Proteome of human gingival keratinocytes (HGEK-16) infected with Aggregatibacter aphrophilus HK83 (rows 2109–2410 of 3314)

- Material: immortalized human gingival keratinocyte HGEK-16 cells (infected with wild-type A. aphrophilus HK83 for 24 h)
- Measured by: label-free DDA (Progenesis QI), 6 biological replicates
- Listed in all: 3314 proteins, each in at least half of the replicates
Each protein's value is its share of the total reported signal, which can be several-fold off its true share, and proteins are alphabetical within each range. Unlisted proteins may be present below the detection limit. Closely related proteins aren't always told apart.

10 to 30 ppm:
- Angio-associated migratory cell protein (AAMP)
- ATP-binding cassette sub-family F member 2 (ABCF2)
- Acetyl-CoA carboxylase 1 (ACACA/ACACB)
- Acyl-coenzyme A thioesterase 13 (ACOT13)
- Medium-chain acyl-CoA ligase ACSF2, mitochondrial (ACSF2)
- Periplasmic serine endoprotease DegP-like (ACT75_01780) from Aggregatibacter aphrophilus
- Disintegrin and metalloproteinase domain-containing protein 10 (ADAM10)
- Disintegrin and metalloproteinase domain-containing protein 9 (ADAM9)
- Opacity protein and related surface antigens (ADJ80_02150) from Aggregatibacter aphrophilus
- Superoxide dismutase (ADJ80_04650) from Aggregatibacter aphrophilus
- 30S ribosomal protein S1 (ADJ80_06335) from Aggregatibacter aphrophilus
- Adenylate kinase isoenzyme 6 (AK6)
- Aldehyde dehydrogenase X, mitochondrial (ALDH1B1)
- Aldehyde dehydrogenase, mitochondrial (ALDH2)
- Anillin (ANLN)
- AP-1 complex subunit gamma-1 (AP1G1)
- AP-2 complex subunit alpha-2 (AP2A2)
- AP complex subunit sigma (AP2S1)
- Amyloid beta precursor like protein 2 (APLP2)
- RNA helicase aquarius (AQR)
- Arfaptin-2 (ARFIP2)
- Rho guanine nucleotide exchange factor 2 (ARHGEF2)
- Actin-related protein 2/3 complex subunit 3 (ARPC3)
- V-type proton ATPase subunit C 1 (ATP6V1C1)
- Ataxin-10 (ATXN10)
- Ataxin-3 (ATXN3)
- Large proline-rich protein BAG6 (BAG6)
- BAR/IMD domain-containing adapter protein 2-like 1 (BAIAP2L1)
- B-cell lymphoma/leukemia 10 (BCL10)
- Biogenesis of lysosome-related organelles complex 1 subunit 2 (BLOC1S2)
- Basic leucine zipper and W2 domain-containing protein 2 (BZW2)
- Coiled-coil domain-containing protein 50 (CCDC50)
- CD2-associated protein (CD2AP)
- Ubiquitin-conjugating enzyme E2 R1 (CDC34)
- CDKN2AIP N-terminal-like protein (CDKN2AIPNL)
- CCAAT/enhancer-binding protein zeta (CEBPZ)
- Centrosomal protein of 290 kDa (CEP290)
- Craniofacial development protein 1 (CFDP1)
- Calcium homeostasis endoplasmic reticulum protein (CHERP)
- Charged multivesicular body protein 2a (CHMP2A)
- Charged multivesicular body protein 6 (CHMP6)
- Calcineurin B homologous protein 1 (CHP1)
- Probable cytosolic iron-sulfur protein assembly protein CIAO1 (CIAO1)
- Cyclin-dependent kinases regulatory subunit 1 (CKS1B)
- Chloride intracellular channel protein 3 (CLIC3)
- CAP-Gly domain-containing linker protein 1 (CLIP1)
- Carboxymethylenebutenolidase homolog (CMBL)
- CCR4-NOT transcription complex subunit 1 (CNOT1)
- CCR4-NOT transcription complex subunit 3 (CNOT3)
- COP9 signalosome complex subunit 6 (COPS6)
- Coronin-1A (CORO1A)
- Cleavage and polyadenylation specificity factor subunit 1 (CPSF1)
- Cleavage and polyadenylation specificity factor subunit 3 (CPSF3)
- Cleavage and polyadenylation specificity factor subunit 7 (CPSF7)
- Carnitine O-palmitoyltransferase 1, liver isoform (CPT1A)
- Casein kinase I isoform delta (CSNK1D)
- Cullin-2 (CUL2)
- Protein CUSTOS (CUSTOS)
- Cytoglobin (CYGB)
- Diacylglycerol lipase-beta (DAGLB)
- Deoxycytidine kinase (DCK)
- m7GpppX diphosphatase (DCPS)
- Dynactin subunit 3 (DCTN3)
- Probable ATP-dependent RNA helicase DDX20 (DDX20)
- Probable ATP-dependent RNA helicase DDX41 (DDX41)
- Dihydrofolate reductase (DHFR)
- Dehydrogenase/reductase SDR family member 7B (DHRS7B)
- Disco-interacting protein 2 homolog B (DIP2B)
- Disks large homolog 1 (DLG1)
- Aspartyl aminopeptidase (DNPEP)
- Deoxynucleotidyltransferase terminal-interacting protein 2 (DNTTIP2)
- Endothelin-converting enzyme 1 (ECE1)
- Enhancer of mRNA-decapping protein 4 (EDC4)
- EH domain-binding protein 1 (EHBP1)
- Translation initiation factor eIF-2B subunit alpha (EIF2B1)
- Endoplasmic reticulum membrane protein complex subunit 7 (EMC7)
- ER membrane protein complex subunit 8 (EMC8)
- Echinoderm microtubule-associated protein-like 2 (EML2)
- Echinoderm microtubule-associated protein-like 4 (EML4)
- Enolase (eno) from Aggregatibacter aphrophilus
- Beta-enolase (ENO3)
- Transcription and mRNA export factor ENY2 (ENY2)
- Epidermal growth factor receptor substrate 15 (EPS15)
- Endoplasmic reticulum aminopeptidase 2 (ERAP2)
- Endoplasmic reticulum metallopeptidase 1 (ERMP1)
- Extended synaptotagmin-2 (ESYT2)
- Envoplakin (EVPL)
- Exocyst complex component 8 (EXOC8)
- Protein FAM3C (FAM3C)
- Protein FAM50A (FAM50A)
- Four and a half LIM domains protein 3 (FHL3)
- Filaggrin-2 (FLG2)
- Fragile X messenger ribonucleoprotein 1 (FMR1)
- Protein farnesyltransferase/geranylgeranyltransferase type-1 subunit alpha (FNTA)
- Elongation factor G (fusA) from Aggregatibacter aphrophilus
- RNA-binding protein FXR2 (FXR2)
- Lysosomal alpha-glucosidase (GAA)
- H/ACA ribonucleoprotein complex subunit 1 (GAR1)
- Grancalcin (GCA)
- Glutamate--cysteine ligase regulatory subunit (GCLM)
- DNA replication complex GINS protein PSF3 (GINS3)
- DNA replication complex GINS protein SLD5 (GINS4)
- Alpha-galactosidase A (GLA)
- Mannose-1-phosphate guanylyltransferase regulatory subunit alpha (GMPPA)
- Guanine nucleotide-binding protein subunit beta-4 (GNB4)
- Guanine nucleotide-binding protein-like 1 (GNL1)
- Golgin subfamily B member 1 (GOLGB1)
- Glypican-1 (GPC1)
- Gephyrin (GPHN)
- 2,3-bisphosphoglycerate-dependent phosphoglycerate mutase (gpmA) from Aggregatibacter aphrophilus
- Protein GPR107 (GPR107)
- 10 kDa chaperonin (groES) from Aggregatibacter aphrophilus
- General transcription factor IIF subunit 1 (GTF2F1)
- Host cell factor 1 (HCFC1)
- 5'-deoxynucleotidase HDDC2 (HDDC2)
- Hepatoma-derived growth factor-related protein 3 (HDGFL3)
- Outer membrane protein P4 (hel) from Aggregatibacter aphrophilus
- Heterogeneous nuclear ribonucleoprotein L-like (HNRNPLL)
- Hippocalcin-like protein 1 (HPCAL1)
- Hydroxysteroid dehydrogenase-like protein 2 (HSDL2)
- Protein HTATIP2 (HTATIP2)
- Serine protease HTRA2, mitochondrial (HTRA2)
- Isoamyl acetate-hydrolyzing esterase 1 homolog (IAH1)
- Immunoglobulin-binding protein 1 (IGBP1)
- NF-kappa-B essential modulator (IKBKG)
- Integrin-linked kinase-associated serine/threonine phosphatase 2C (ILKAP)
- Immunity-related GTPase family Q protein (IRGQ)
- Cysteine desulfurase IscS (iscS) from Aggregatibacter aphrophilus
- Protein IWS1 homolog (IWS1)
- Transcription factor Jun (JUN)
- KDEL motif-containing protein 2 (KDELC2)
- 3-ketodihydrosphingosine reductase (KDSR)
- Kinesin-like protein KIF2A (KIF2A)
- Keratin, type II cytoskeletal 73 (KRT73/KRT74)
- Endoribonuclease LACTB2 (LACTB2)
- Ragulator complex protein LAMTOR2 (LAMTOR2)
- La-related protein 4B (LARP4B)
- LEM domain-containing protein 2 (LEMD2)
- Lethal(2) giant larvae protein homolog 1 (LLGL1)
- Leucyl-cystinyl aminopeptidase (LNPEP)
- Leucine-rich repeat-containing protein 40 (LRRC40)
- Volume-regulated anion channel subunit LRRC8A (LRRC8A)
- Leucine zipper transcription factor-like protein 1 (LZTFL1)
- Microtubule-actin cross-linking factor 1, isoforms 1/2/3/4/5 (MACF1)
- Core histone macro-H2A.2 (MACROH2A2)
- m-AAA protease-interacting protein 1, mitochondrial (MAIP1)
- Ensconsin (MAP7)
- Mini-chromosome maintenance complex-binding protein (MCMBP)
- Malate dehydrogenase (mdh) from Aggregatibacter aphrophilus
- Protein MEMO1 (MEMO1)
- Microfibrillar-associated protein 1 (MFAP1)
- Mitochondrial fission factor (MFF)
- Alpha-1,3-mannosyl-glycoprotein 2-beta-N-acetylglucosaminyltransferase (MGAT1)
- Transport and Golgi organization protein 1 homolog (MIA3)
- Alternative protein MKKS (MKKS)
- Mannose-6-phosphate isomerase (MPI)
- 3-mercaptopyruvate sulfurtransferase (MPST)
- Myelin protein zero-like protein 1 (MPZL1)
- Double-strand break repair protein MRE11 (MRE11)
- Large ribosomal subunit protein uL15m (MRPL15)
- Large ribosomal subunit protein bL19m (MRPL19)
- Large ribosomal subunit protein mL38 (MRPL38)
- Large ribosomal subunit protein mL62 (MRPL58)
- Large ribosomal subunit protein bL9m (MRPL9)
- Small ribosomal subunit protein uS14m (MRPS14)
- Mitochondrial carrier homolog 1 (MTCH1)
- Unconventional myosin-XVIIIa (MYO18A)
- NEDD4-binding protein 1 (N4BP1)
- NEDD8-activating enzyme E1 regulatory subunit (NAE1)
- Asparagine--tRNA ligase, cytoplasmic (NARS)
- Nuclear cap-binding protein subunit 2 (NCBP2)
- Negative elongation factor A (NELFA)
- Na(+)/H(+) exchange regulatory cofactor NHE-RF1 (NHERF1)
- Na(+)/H(+) exchange regulatory cofactor NHE-RF2 (NHERF2)
- NHL repeat-containing protein 2 (NHLRC2)
- 60S ribosome subunit biogenesis protein NIP7 homolog (NIP7)
- Deaminated glutathione amidase (NIT1)
- N-myc-interactor (NMI)
- RNA-binding protein NOB1 (NOB1)
- Nucleolar protein 16 (NOP16)
- Vesicle-fusing ATPase (NSF)
- 5'-nucleotidase (NT5E)
- Cytosolic Fe-S cluster assembly factor NUBP1 (NUBP1)
- Bis(5'-nucleosyl)-tetraphosphatase [asymmetrical] (NUDT2)
- Protein numb homolog (NUMB)
- Nuclear pore complex protein Nup214 (NUP214)
- Nuclear pore complex protein Nup50 (NUP50)
- Nucleoporin p58/p45 (NUP58)
- OCIA domain-containing protein 1 (OCIAD1)
- Opioid growth factor receptor (OGFR)
- ORM1-like protein 2 (ORMDL2)
- Oxysterol-binding protein-related protein 3 (OSBPL3)
- tRNA N6-adenosine threonylcarbamoyltransferase (OSGEP)
- Ubiquitin thioesterase otulin (OTULIN)
- Mitochondrial inner membrane protein OXA1L (OXA1L)
- Prolyl 3-hydroxylase 1 (P3H1)
- Protein kinase C and casein kinase substrate in neurons protein 2 (PACSIN2)
- Protein PAXX (PAXX)
- Protein RRP5 homolog (PDCD11)
- Peroxisomal biogenesis factor 19 (PEX19)
- GPI-anchor transamidase component PIGS (PIGS)
- Prolactin-inducible protein (PIP)
- Phosphatidylinositol 5-phosphate 4-kinase type-2 gamma (PIP4K2C)
- Plakophilin-1 (PKP1)
- 1-phosphatidylinositol 4,5-bisphosphate phosphodiesterase gamma-1 (PLCG1)
- GDP-fucose protein O-fucosyltransferase 1 (POFUT1)
- Polymerase delta-interacting protein 3 (POLDIP3)
- DNA-directed RNA polymerases I, II, and III subunit RPABC1 (POLR2E)
- Phosphopantothenate--cysteine ligase (PPCS)
- Peptidyl-prolyl cis-trans isomerase-like 3 (PPIL3)
- Serine/threonine-protein phosphatase 6 regulatory subunit 1 (PPP6R1)
- Prolactin regulatory element-binding protein (PREB)
- 5'-AMP-activated protein kinase catalytic subunit alpha-1 (PRKAA1)
- Proline and serine-rich protein 2 (PROSER2)
- U4/U6 small nuclear ribonucleoprotein Prp3 (PRPF3)
- Ribose-phosphate pyrophosphokinase 1 (PRPS1)
- Presenilin-1 (PSEN1)
- PSME3-interacting protein (PSME3IP1)
- Polypyrimidine tract-binding protein 3 (PTBP3)
- Prostaglandin E synthase 2 (PTGES2)
- Prostaglandin G/H synthase 2 (PTGS2)
- Tyrosine-protein phosphatase non-receptor type 12 (PTPN12)
- Tyrosine-protein phosphatase non-receptor type 6 (PTPN6)
- Rab3 GTPase-activating protein catalytic subunit (RAB3GAP1)
- Ras-related protein Rab-5B (RAB5B)
- Rab GTPase-binding effector protein 1 (RABEP1)
- Ras-related protein Rap-2b (RAP2B)
- Protein RER1 (RER1)
- Replication factor C subunit 3 (RFC3)
- Mitochondrial Rho GTPase 2 (RHOT2)
- Receptor-interacting serine/threonine-protein kinase 1 (RIPK1)
- Regulator of microtubule dynamics protein 3 (RMDN3)
- E3 ubiquitin-protein ligase RNF13 (RNF13)
- RNA-binding protein with serine-rich domain 1 (RNPS1)
- RNA-binding protein RO60 (RO60)
- Protein XRP2 (RP2)
- RNA polymerase II-associated protein 3 (RPAP3)
- 50S ribosomal protein L3 (rplC) from Aggregatibacter aphrophilus
- 50S ribosomal protein L5 (rplE) from Aggregatibacter aphrophilus
- 50S ribosomal protein L11 (rplK) from Aggregatibacter aphrophilus
- 30S ribosomal protein S13 (rpsM) from Aggregatibacter aphrophilus
- 30S ribosomal protein S18 (rpsR) from Aggregatibacter aphrophilus
- Arginine/serine-rich coiled-coil protein 2 (RSRC2)
- SAP30-binding protein (SAP30BP)
- Acetyltransferase component of pyruvate dehydrogenase complex (SCC1398_0204500) from Aggregatibacter aphrophilus
- Protein transport protein Sec24B (SEC24B)
- Translocation protein SEC62 (SEC62)
- Septin-6 (SEPTIN6)
- Histone-lysine N-methyltransferase SETD7 (SETD7)
- Small glutamine-rich tetratricopeptide repeat-containing protein beta (SGTB)
- Endophilin-B2 (SH3GLB2)
- Adenosine 3'-phospho 5'-phosphosulfate transporter 1 (SLC35B2)
- Sodium-coupled neutral amino acid symporter 1 (SLC38A1)
- Beta-2-syntrophin (SNTB2)
- Sterol O-acyltransferase 1 (SOAT1)
- Nuclear autoantigen Sp-100 (SP100)
- SPATS2-like protein (SPATS2L)
- Cytospin-B (SPECC1)
- Kunitz-type protease inhibitor 2 (SPINT2)
- Spectrin beta chain, non-erythrocytic 2 (SPTBN2)
- Signal recognition particle receptor subunit alpha (SRPRA)
- Sulfiredoxin-1 (SRXN1)
- Suppressor of tumorigenicity 14 protein (ST14)
- E3 ubiquitin-protein ligase CHIP (STUB1)
- Syntaxin-5 (STX5)
- Syntaxin-binding protein 2 (STXBP2)
- Transforming acidic coiled-coil-containing protein 1 (TACC1)
- Tubulin-specific chaperone E (TBCE)
- FAST kinase domain-containing protein 4 (TBRG4)
- Protein THEM6 (THEM6)
- Nucleolysin TIAR (TIAL1)
- Transmembrane 9 superfamily member 2 (TM9SF2)
- Transmembrane emp24 domain-containing protein 1 (TMED1)
- Transmembrane emp24 domain-containing protein 4 (TMED4)
- Transmembrane protein 106B (TMEM106B)
- Transmembrane protein 192 (TMEM192)
- Transmembrane protein 40 (TMEM40)
- Transmembrane protein 87A (TMEM87A/TOGARAM2)
- Protein O-mannosyl-transferase TMTC3 (TMTC3)
- Tensin-4 (TNS4)
- Tumor protein 63 (TP63)
- E3 ubiquitin-protein ligase TRIM32 (TRIM32)
- Thyroid receptor-interacting protein 11 (TRIP11)
- Pre-rRNA-processing protein TSR1 homolog (TSR1)
- Thiosulfate:glutathione sulfurtransferase (TSTD1)
- Thymidylate synthase (TYMS)
- U4/U6.U5 tri-snRNP-associated protein 2 (USP39)
- Ubiquitin carboxyl-terminal hydrolase 9X (USP9X)
- Vacuolar protein sorting-associated protein 4A (VPS4A)
- WW domain-binding protein 4 (WBP4)
- WD repeat-containing protein 44 (WDR44)
- ATPase WRNIP1 (WRNIP1)
- Exportin-T (XPOT)
- Tyrosine-protein kinase Yes (YES1)
- YLP motif-containing protein 1 (YLPM1)
- YTH domain-containing family protein 2 (YTHDF2)
- Transcriptional repressor protein YY1 (YY1)
- Zinc finger CCCH domain-containing protein 11A (ZC3H11A)
- Zinc finger CCCH domain-containing protein 4 (ZC3H4)
- Abscission/NoCut checkpoint regulator (ZFYVE19)
- Zinc finger Ran-binding domain-containing protein 2 (ZRANB2)
- Centromere/kinetochore protein zw10 homolog (ZW10)